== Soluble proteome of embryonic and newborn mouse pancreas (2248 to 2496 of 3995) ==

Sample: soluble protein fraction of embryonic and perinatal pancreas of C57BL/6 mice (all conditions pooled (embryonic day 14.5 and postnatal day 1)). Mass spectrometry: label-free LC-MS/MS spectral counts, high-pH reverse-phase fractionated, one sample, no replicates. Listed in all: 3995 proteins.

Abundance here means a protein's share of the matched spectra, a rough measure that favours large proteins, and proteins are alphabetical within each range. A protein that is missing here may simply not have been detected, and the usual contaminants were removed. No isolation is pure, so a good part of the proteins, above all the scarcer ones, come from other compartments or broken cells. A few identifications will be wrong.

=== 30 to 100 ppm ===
gene name,accession,annotated in
1810009J06Rik,Q9CPN7,
Abi2,P62484,cell projection and lamellipodium
Acot7,E9PYH2,
Acp6,Q8BP40,mitochondrion
Acsl3,Q9CZW4,mitochondrion and peroxisome
Actr10,Q9QZB7,cytoplasm and cytoskeleton
Acyp1,P56376,
Agfg1,Q8K2K6,nucleus and cytoplasmic vesicle
Aip,O08915,cytoplasm
Ak1,Q9R0Y5,cytoplasm
Akr1c13,Q8VC28,
Aldh16a1,Q571I9,
Apip,Q9WVQ5,cytoplasm
Arf5,P84084,Golgi and cytoplasm
Arfip2,Q8K221,Golgi
Arih1,Q9Z1K5,cytoplasm and nucleus
Arl1,P61211,Golgi and membrane
Asap2,Q7SIG6,cytoplasm and Golgi
Atp5pf,P97450,mitochondrion
Bcam,Q9R069,cell membrane
Bcap29,Q61334,endoplasmic reticulum
Bcs1l,Q9CZP5,mitochondrion
Blvrb,Q923D2,cytoplasm
Bnip1,Q6QD59,endoplasmic reticulum and mitochondrion
Brcc3,P46737,nucleus and cytoplasm
Brd2,Q7JJ13,nucleus and chromosome
Bud23,Q9CY21,nucleus and nucleoplasm
Casp3,P70677,cytoplasm
Cast,Q8CE80,
Cbr4,Q91VT4,mitochondrion
Ccdc51,Q3URS9,mitochondrion
Cd276,Q8VE98,membrane
Cd36,Q08857,cell membrane and apical cell membrane
Cd63,P41731,cell membrane and lysosome
Cdc42ep1,Q91W92,endomembrane system and cytoplasm
Cdk9,Q99J95,nucleus and cytoplasm
Cfl2,P45591,nucleus and cytoplasm
Champ1,Q8K327,nucleus and chromosome
Chchd6,Q91VN4,mitochondrion
Ciapin1,Q8WTY4,cytoplasm and nucleus
Ckap2,Q3V1H1,cytoplasm and cytoskeleton
Clic6,Q8BHB9,cytoplasm and cell membrane
Clpb,Q60649,mitochondrion
Cnot7,Q60809,nucleus and cytoplasm
Cnp,P16330,membrane and melanosome
Commd9,Q8K2Q0,nucleus and cytoplasmic vesicle
Crot,Q9DC50,peroxisome
Crtap,Q9CYD3,secreted and extracellular space
Cryzl1,D3Z6I4,
Csnk1d,Q9DC28,cytoplasm and nucleus
Csnk2b,G3UZA4,
Ctcf,Q61164,nucleus and nucleoplasm
Czib,Q8BHG2,
Dcaf13,Q6PAC3,nucleus and nucleolus
Ddx50,Q99MJ9,nucleus and nucleolus
Dhrs7b,Q99J47,endoplasmic reticulum
Dhx16,Q05BH3,
Dhx37,Q6NZL1,
Dhx38,Q80X98,
Dnaaf10,Q8BGF3,dynein axonemal particle
Dnph1,Q80VJ3,cytoplasm and nucleus
Dpf2,D3Z5N6,
Ece1,Q4PZA2,cell membrane
Echdc2,Q3TLP5,mitochondrion
Eif2b2,Q99LD9,cytoplasm and cytosol
Elac2,B1ATP7,
Ephb2,P54763,cell membrane and cell projection
Erap1,Q9EQH2,endoplasmic reticulum
Erp27,Q9D8U3,endoplasmic reticulum
Exoc8,Q6PGF7,cytoplasm and perinuclear region
Exosc7,Q9D0M0,nucleus and nucleolus
Fabp4,P04117,cytoplasm and nucleus
Faf1,P54731,nucleus
Fam91a1,Q3UVG3,Golgi and cytoplasmic vesicle
Fap,P97321,cell surface and cell membrane
Fbn2,Q61555,secreted and extracellular space
Flrt2,Q8BLU0,cell membrane and endoplasmic reticulum
Gale,Q8R059,
Galnt7,Q80VA0,Golgi
Gbas,Q7TMG8,
Gid8,Q9D7M1,cytoplasm and nucleus
Git1,Q68FF6,cytoplasm and presynapse
Glo1,Q9CPU0,
Gm10094,E9Q317,
Gm6055,G3XA41,
Gnao1,P18872,cell membrane and membrane
Gnl2,Q99LH1,nucleus and nucleolus
Golm2,Q6P2L7,membrane
Gpc6,Q8R3X6,
Gpx4,O70325,mitochondrion and cytoplasm
Gpx7,Q99LJ6,secreted
Grsf1,E9Q179,
Gsk3b,E9QAQ5,
Gstz1,Q9WVL0,cytoplasm
Hmga2,P52927,nucleus
Hsd17b13,Q8VCR2,lipid droplet and endoplasmic reticulum
Hsdl1,Q8BTX9,mitochondrion
Hypk,Q9CR41,nucleus and cytoplasm
Ifitm2,Q99J93,cell membrane and lysosome
Ighg2c,F6TQW2,
Ints14,Q8R3P6,nucleus
Ints8,Q80V86,nucleus and chromosome
Ints9,Q8K114,nucleus and cytoplasm
Ipo8,Q7TMY7,cytoplasm and nucleus
Itm2a,Q61500,membrane
Kat7,Q5SVQ0,nucleus and chromosome
Kgd4,Q9CQX8,mitochondrion
Kif22,Q3V300,nucleus and cytoplasm
Kpna4,O35343,cytoplasm and nucleus
Lamtor1,Q9CQ22,lysosome and late endosome membrane
Lancl2,F6RJV6,
Lemd2,Q6DVA0,nucleus and cytoplasm
Lin7c,O88952,cell membrane and basolateral cell membrane
Lpcat3,Q91V01,endoplasmic reticulum
Lsm2,O35900,nucleus
Lsm3,P62311,nucleus
Lsm5,P62322,nucleus
Luzp1,Q8R4U7,cytoplasm and cytoskeleton
Lxn,P70202,cytoplasm
Lyplal1,E9QLB2,
Magt1,A2ADH1,
Map1s,Q8C052,nucleus and cytoplasm
Map2,P20357,cytoplasm and cytoskeleton
Map2k2,Q91YS7,
Mapk14,P47811,cytoplasm and nucleus
Mcpt4,Q3UN88,
Mcu,Q3UMR5,mitochondrion
Mfap1,Q9CQU1,
Mgat1,P27808,Golgi and cytoplasm
Mnat1,P51949,nucleus
Morf4l1,P60762,nucleus
Mpc2,Q9D023,mitochondrion
Mphosph10,Q810V0,nucleus and nucleolus
Mrpl13,F7CXG9,
Mrpl39,Q9JKF7,mitochondrion
Mrpl44,Q9CY73,mitochondrion
Mrpl46,Q9EQI8,mitochondrion
Mrpl55,Q9CZ83,mitochondrion
Mta3,E9Q794,
Naglu,O88325,
Naxe,Q8K4Z3,mitochondrion and secreted
Ncbp3,Q8BZR9,nucleus and cytoplasm
Ndufa4,Q62425,mitochondrion
Ndufb7,Q9CR61,mitochondrion
Nfya,E0CYF3,
Ngdn,Q9DB96,nucleus and nucleolus
Nherf2,Q9JHL1,endomembrane system and nucleus
Nifk,Q91VE6,nucleus and nucleolus
Nip7,E9Q109,
Nle1,Q8VEJ4,nucleus and nucleolus
Noc2l,J3QK52,
Npepl1,Q6NSR8,
Nup88,Q8CEC0,nucleus and nuclear pore complex
P10404,P10404,virion membrane and cell membrane
Pabpn1,Q8CCS6,cytoplasm and nucleus
Pafah1b2,Q61206,cytoplasm
Paip1,F6Y616,
Pcyt1a,P49586,cytoplasm and cytosol
Pdap1,Q3UHX2,
Pdcd4,Q61823,nucleus and cytoplasm
Pde2a,Q5PR72,
Pelo,Q80X73,cytoplasm
Pfdn1,Q9CQF7,
Pfdn4,Q3UWL8,
Pgm2,Q7TSV4,cytoplasm and cytosol
Pigk,Q8BXX3,
Pip4p2,Q9CZX7,late endosome membrane and lysosome
Pitpna,J3QPW1,
Plscr3,Q9JIZ9,mitochondrion and nucleus
Plxdc2,B1AY85,
Pnpla6,Q3TRM4,endoplasmic reticulum
Polr2d,Q9D7M8,nucleus
Ppp1cb,P62141,cytoplasm and nucleus
Ppp1r14b,Q62084,cytoplasm
Ppp4c,P97470,cytoplasm and nucleus
Prkaa1,Q5EG47,cytoplasm and nucleus
Prkca,Q4VA93,
Prpf39,E9QJV4,
Pwp2,Q8BU03,nucleus and nucleolus
Pycard,Q9EPB4,cytoplasm and inflammasome
Qsox2,Q3TMX7,membrane
Rab35,Q6PHN9,cell membrane and membrane
Rac1,Q3TLP8,
Rae1,Q8C570,cytoplasm and nucleus
Rdh13,Q8CEE7,mitochondrion
Rida,P52760,cytoplasm and nucleus
Ring1,O35730,nucleus
Rmdn3,Q3UJU9,mitochondrion and cytoplasm
Rnf2,Q9CQJ4,nucleus and cytoplasm
RO60,O08848,cytoplasm
Rpap1,Q80TE0,nucleus
Rpf1,Q7TND5,nucleus and nucleolus
Rrp7a,Q9D1C9,nucleus and nucleolus
Rrs1,Q9CYH6,nucleus and nucleolus
Rsu1,Q01730,
Rwdd1,Q9CQK7,
Scarb2,O35114,lysosome
Scly,Q9JLI6,cytoplasm and cytosol
Scyl2,Q8CFE4,cytoplasmic vesicle and clathrin-coated vesicle
Sdf2l1,Q9ESP1,endoplasmic reticulum
Sec24d,Q6NXL1,
Sel1l,J3QJX3,
Selenot,P62342,endoplasmic reticulum
Serpina1e,Q00898,secreted
Serpinb6a,F8WIV2,
Sf3b4,Q8QZY9,nucleus
Slc16a1,P53986,cell membrane and basolateral cell membrane
Slmap,H7BX64,
Snap47,Q8R570,endomembrane system and cytoplasm
Snx18,Q8C788,
Snx4,Q91YJ2,early endosome and early endosome membrane
Sort1,Q6PHU5,Golgi and endosome membrane
Spag7,Q7TNE3,nucleus
Sparcl1,P70663,secreted and extracellular space
Srek1,Q8BZX4,nucleus
Srsf3,P84104,nucleus and cytoplasm
Ssbp1,Q8R2K3,
St14,P56677,membrane
Stat3,P42227,cytoplasm and nucleus
Stfa1,P35175,cytoplasm
Stk38,Q91VJ4,nucleus and cytoplasm
Stt3b,Q3TDQ1,endoplasmic reticulum
Sumo1,P63166,nucleus and cytoplasm
Tbcb,Q9D1E6,cytoplasm and cytoskeleton
Tbl2,Q9R099,
Tfip11,Q9ERA6,cytoplasm and nucleus
Thoc6,D3Z131,
Timm29,Q8BGX2,mitochondrion
Tm9sf3,Q9ET30,membrane
Tmem109,D3Z0I8,
Tomm6,Q9CQN3,mitochondrion
Trip13,Q3UA06,
Trip6,Q9Z1Y4,cytoplasm and cytoskeleton
Tsr2,H7BWY8,
Ube2g1,P62254,
Ube2m,P61082,
Ubr2,Q6WKZ8,nucleus and chromosome
Ufsp2,Q99K23,endoplasmic reticulum and cytoplasm
Vps25,Q9CQ80,cytoplasm and endosome membrane
Vps26b,Q8C0E2,cytoplasm and membrane
Vps33a,Q9D2N9,cytoplasmic vesicle and late endosome membrane
Vps45,P97390,Golgi and endosome membrane
Wdr77,Q99J09,nucleus and cytoplasm
Ybx3,Q9JKB3,cytoplasm and nucleus
Zc3h15,Q3TIV5,cytoplasm and nucleus
Zcchc8,Q9CYA6,nucleus and nucleoplasm
Zim1,Q8C393,
Zmpste24,Q80W54,endoplasmic reticulum and nucleus
Znf592,Q8BHZ4,nucleus